# Homo sapiens SYCP3, Synaptonemal complex protein 3

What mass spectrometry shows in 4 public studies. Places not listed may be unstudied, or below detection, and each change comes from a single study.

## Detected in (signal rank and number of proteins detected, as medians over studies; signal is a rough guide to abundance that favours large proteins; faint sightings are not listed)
* testis; #1800 of 5700 (1 study)
* iPSC-derived macrophages; #5800 of 9100 (1 study)

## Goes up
* lymphocyte-rich hepatocellular carcinoma vs adjacent normal tissue — formalin-fixed paraffin-embedded liver tissue from patients with hepatocellular carcinoma — 4-fold (n=13)
* Sertoli cell only syndrome vs obstructive azoospermia with normal spermatogenesis — formalin-fixed paraffin-embedded testis biopsies from men with azoospermia — 7.5-fold (n=9)